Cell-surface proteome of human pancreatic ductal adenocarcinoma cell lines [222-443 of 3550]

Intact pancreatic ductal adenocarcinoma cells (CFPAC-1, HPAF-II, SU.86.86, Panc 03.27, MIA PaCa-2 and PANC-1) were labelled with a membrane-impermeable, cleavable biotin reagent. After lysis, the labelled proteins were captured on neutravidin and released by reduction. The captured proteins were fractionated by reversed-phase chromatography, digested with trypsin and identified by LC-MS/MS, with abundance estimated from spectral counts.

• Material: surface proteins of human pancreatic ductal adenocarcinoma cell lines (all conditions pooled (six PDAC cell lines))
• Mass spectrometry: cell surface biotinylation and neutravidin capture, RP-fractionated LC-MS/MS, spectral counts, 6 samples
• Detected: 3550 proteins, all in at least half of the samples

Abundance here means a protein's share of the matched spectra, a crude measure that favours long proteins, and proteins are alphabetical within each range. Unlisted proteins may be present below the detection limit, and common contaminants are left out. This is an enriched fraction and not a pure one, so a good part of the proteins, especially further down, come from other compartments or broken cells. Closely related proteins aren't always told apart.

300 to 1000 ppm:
gene	description
AARS1	Alanine--tRNA ligase, cytoplasmic
ACAT1	Acetyl-CoA acetyltransferase, mitochondrial
ACO2	Aconitate hydratase, mitochondrial
ACOX1	Peroxisomal acyl-coenzyme A oxidase 1
ACSL3	Fatty acid CoA ligase Acsl3
ACSL5	Long-chain-fatty-acid--CoA ligase 5
AIMP1	Aminoacyl tRNA synthase complex-interacting multifunctional protein 1
AK2	Adenylate kinase 2, mitochondrial
AKR1C1	Aldo-keto reductase family 1 member C1
AKR1C3	Aldo-keto reductase family 1 member C3
ALDH1A1	Aldehyde dehydrogenase 1A1
ALDH2	Aldehyde dehydrogenase, mitochondrial
ALPP	Alkaline phosphatase, placental type
ANP32A	Acidic leucine-rich nuclear phosphoprotein 32 family member A
ANPEP	Aminopeptidase N
ANXA11	Annexin A11
ANXA2P2	Putative annexin A2-like protein
ANXA3	Annexin A3
ANXA5	Annexin A5
ANXA6	Annexin A6
AP1B1	AP-1 complex subunit beta-1
APP	Amyloid-beta precursor protein
ARF3	ADP-ribosylation factor 3
ARHGDIA	Rho GDP-dissociation inhibitor 1
ATIC	Bifunctional purine biosynthesis protein ATIC
ATL3	Atlastin-3
ATP1B1	Sodium/potassium-transporting ATPase subunit beta-1
ATP1B3	Sodium/potassium-transporting ATPase subunit beta-3
ATP2A2	Sarcoplasmic/endoplasmic reticulum calcium ATPase 2
ATP5PD	ATP synthase peripheral stalk subunit d, mitochondrial
C1QBP	Complement component 1 Q subcomponent-binding protein, mitochondrial
CACYBP	Calcyclin-binding protein
CALU	Calumenin
CAST	Calpastatin
CCT4	T-complex protein 1 subunit delta
CCT6A	T-complex protein 1 subunit zeta
CCT7	T-complex protein 1 subunit eta
CD14	Monocyte differentiation antigen CD14
CD46	Membrane cofactor protein
CD55	Complement decay-accelerating factor
CD99	CD99 antigen
CEACAM6	Cell adhesion molecule CEACAM6
CLIC1	Chloride intracellular channel protein 1
CLSTN1	Calsyntenin-1
COMT	Catechol O-methyltransferase
COPB1	Coatomer subunit beta
CORO1C	Coronin-1C
CPNE1	Copine-1
CPNE3	Copine-3
CTNND1	Catenin delta-1
CTSD	Cathepsin D
CTTN	Src substrate cortactin
CXADR	Coxsackievirus and adenovirus receptor
CYB5R3	NADH-cytochrome b5 reductase 3
DDX39B	Spliceosome RNA helicase DDX39B
DDX6	Probable ATP-dependent RNA helicase DDX6
DHX15	ATP-dependent RNA helicase DHX15
DHX9	ATP-dependent RNA helicase A
DPP3	Dipeptidyl peptidase 3
DPP4	Dipeptidyl peptidase 4
DYNC1H1	Cytoplasmic dynein 1 heavy chain 1
ECE1	Endothelin-converting enzyme 1
ECHS1	Enoyl-CoA hydratase, mitochondrial
EEF1B2	Elongation factor 1-beta
EFNB1	Ephrin-B1
EFNB2	Ephrin-B2
EIF2S2	Eukaryotic translation initiation factor 2 subunit 2
EIF4A3	Eukaryotic initiation factor 4A-III
EIF5A	Eukaryotic translation initiation factor 5A-1
EPHB2	Ephrin type-B receptor 2
EPHB4	Ephrin type-B receptor 4
ERBB2	Receptor tyrosine-protein kinase erbB-2
ERP29	Endoplasmic reticulum resident protein 29
ESD	S-formylglutathione hydrolase
ESYT2	Extended synaptotagmin-2
FUS	RNA-binding protein FUS
G3BP1	Ras GTPase-activating protein-binding protein 1
GART	Trifunctional purine biosynthetic protein adenosine-3
GCN1	Stalled ribosome sensor GCN1
GDI2	Rab GDP dissociation inhibitor beta
GPI	Glucose-6-phosphate isomerase
GTF2I	General transcription factor II-I
HDGF	Hepatoma-derived growth factor
HLA-F	HLA class I histocompatibility antigen, alpha chain F
HMGB1	High mobility group protein B1
HNRNPA1	Heterogeneous nuclear ribonucleoprotein A1
HNRNPA2B1	Heterogeneous nuclear ribonucleoproteins A2/B1
HNRNPAB	Heterogeneous nuclear ribonucleoprotein A/B
HNRNPC	Heterogeneous nuclear ribonucleoproteins C1/C2
HNRNPD	Heterogeneous nuclear ribonucleoprotein D0
HNRNPF	Heterogeneous nuclear ribonucleoprotein F
HSD17B11	Estradiol 17-beta-dehydrogenase 11
HSD17B12	Very-long-chain 3-oxoacyl-CoA reductase
HSD17B4	Peroxisomal multifunctional enzyme type 2
HSPH1	Heat shock protein 105 kDa
IARS2	Isoleucine--tRNA ligase, mitochondrial
IDH1	Isocitrate dehydrogenase [NADP] cytoplasmic
IGF1R	Insulin-like growth factor 1 receptor
ILF2	Interleukin enhancer-binding factor 2
INF2	Inverted formin-2
INPP4B	Inositol polyphosphate 4-phosphatase type II
ISG15	Ubiquitin-like protein ISG15
KARS1	Lysine--tRNA ligase
KHSRP	Far upstream element-binding protein 2
KRT7	Keratin, type II cytoskeletal 7
LAMA3	Laminin subunit alpha-3
LAMA5	Laminin subunit alpha-5
LAMB3	Laminin subunit beta-3
LAMC2	Laminin subunit gamma-2
LCN2	Neutrophil gelatinase-associated lipocalin
LETM1	Mitochondrial proton/calcium exchanger protein
LMAN1	Protein ERGIC-53
LMNB1	Lamin-B1
LPP	Lipoma-preferred partner
LRRFIP1	Leucine-rich repeat flightless-interacting protein 1
LY75	Lymphocyte antigen 75
MANF	Mesencephalic astrocyte-derived neurotrophic factor
MARS1	Methionine--tRNA ligase, cytoplasmic
MCAM	Cell surface glycoprotein MUC18
MFGE8	Lactadherin
MIF	Macrophage migration inhibitory factor
MKI67	Proliferation marker protein Ki-67
MPZL1	Myelin protein zero-like protein 1
MRPS7	Small ribosomal subunit protein uS7m
MST1R	Macrophage-stimulating protein receptor
MTCH2	Mitochondrial carrier homolog 2
MTHFD1	C-1-tetrahydrofolate synthase, cytoplasmic
MUC1	Mucin-1
MYL6	Myosin light polypeptide 6
NQO1	NAD(P)H dehydrogenase [quinone] 1
NUMA1	Nuclear mitotic apparatus protein 1
PAICS	Bifunctional phosphoribosylaminoimidazole carboxylase/phosphoribosylaminoimidazole succinocarboxamide synthetase
PCBP1	Poly(rC)-binding protein 1
PCDH1	Protocadherin-1
PCMT1	Protein-L-isoaspartate(D-aspartate) O-methyltransferase
PCNA	Proliferating cell nuclear antigen
PDLIM1	PDZ and LIM domain protein 1
PFKP	ATP-dependent 6-phosphofructokinase, platelet type
PLAT	Tissue-type plasminogen activator
PODXL	Podocalyxin
POR	NADPH--cytochrome P450 reductase
PPA1	Inorganic pyrophosphatase
PPA2	Inorganic pyrophosphatase 2, mitochondrial
PPP1CC	Serine/threonine-protein phosphatase PP1-gamma catalytic subunit
PPP2R1A	Serine/threonine-protein phosphatase 2A 65 kDa regulatory subunit A alpha isoform
PRDX2	Peroxiredoxin-2
PRDX5	Peroxiredoxin-5, mitochondrial
PRKCSH	Isoform of P14314, Glucosidase 2 subunit beta
PRKDC	DNA-dependent protein kinase catalytic subunit
PRMT1	Protein arginine N-methyltransferase 1
PROCR	Endothelial protein C receptor
PSMD2	26S proteasome non-ATPase regulatory subunit 2
PTBP1	Polypyrimidine tract-binding protein 1
PTGES3	Prostaglandin E synthase 3
PTPRK	Receptor-type tyrosine-protein phosphatase kappa
PVR	Poliovirus receptor
PXN	Paxillin
PYGL	Glycogen phosphorylase, liver form
RAB1A	Ras-related protein Rab-1A
RAB21	Ras-related protein Rab-21
RAB7A	Ras-related protein Rab-7a
RARS1	Arginine--tRNA ligase, cytoplasmic
RCC1	Regulator of chromosome condensation
RCN1	Reticulocalbin-1
RDX	Radixin
RNPEP	Aminopeptidase B
RPL15	Large ribosomal subunit protein eL15
RPL23A	Large ribosomal subunit protein uL23
RPL3	Large ribosomal subunit protein uL3
RPL38	Large ribosomal subunit protein eL38
RPL6	Large ribosomal subunit protein eL6
RPL7A	Large ribosomal subunit protein eL8
RPN2	Dolichyl-diphosphooligosaccharide--protein glycosyltransferase subunit 2
RPS4X	Small ribosomal subunit protein eS4, X isoform
RPS6	Small ribosomal subunit protein eS6
RRBP1	Ribosome-binding protein 1
RTN4	Reticulon-4
S100A11	Protein S100-A11
SCP2	Sterol carrier protein 2
SEC24C	Protein transport protein Sec24C
SEPTIN2	Septin-2
SEPTIN7	Septin-7
SEPTIN9	Septin-9
SERPINB1	Leukocyte elastase inhibitor
SERPINB5	Serpin B5
SERPING1	Plasma protease C1 inhibitor
SF3B2	Splicing factor 3B subunit 2
SFPQ	Splicing factor, proline- and glutamine-rich
SHMT2	Serine hydroxymethyltransferase, mitochondrial
SLC25A3	Solute carrier family 25 member 3
SMPDL3B	Acid sphingomyelinase-like phosphodiesterase 3b
SND1	Staphylococcal nuclease domain-containing protein 1
SNRPD2	Small nuclear ribonucleoprotein Sm D2
SSB	Lupus La protein
SSBP1	Single-stranded DNA-binding protein, mitochondrial
TALDO1	Transaldolase
TARS1	Threonine--tRNA ligase 1, cytoplasmic
TGFBI	Transforming growth factor-beta-induced protein ig-h3
TIMP1	Metalloproteinase inhibitor 1
TMPO	Lamina-associated polypeptide 2, isoforms beta/gamma
TNFRSF11B	Tumor necrosis factor receptor superfamily member 11B
TNPO1	Transportin-1
TPBG	Trophoblast glycoprotein
TRAP1	Heat shock protein 75 kDa, mitochondrial
TUBA1C	Tubulin alpha-1C chain
TUBA4A	Tubulin alpha-4A chain
TUBB3	Tubulin beta-3 chain
TUBB4A	Tubulin beta-4A chain
TUBB6	Tubulin beta-6 chain
TUFM	Elongation factor Tu, mitochondrial
TXNRD1	Thioredoxin reductase 1, cytoplasmic
UGDH	UDP-glucose 6-dehydrogenase
UQCRC1	Cytochrome b-c1 complex subunit 1, mitochondrial
UQCRC2	Cytochrome b-c1 complex subunit 2, mitochondrial
USP5	Ubiquitin carboxyl-terminal hydrolase 5
VAPA	Vesicle-associated membrane protein-associated protein A
VCL	Vinculin
VIL1	Villin-1
WARS1	Tryptophan--tRNA ligase, cytoplasmic
YWHAB	14-3-3 protein beta/alpha
YWHAE	14-3-3 protein epsilon
YWHAQ	14-3-3 protein theta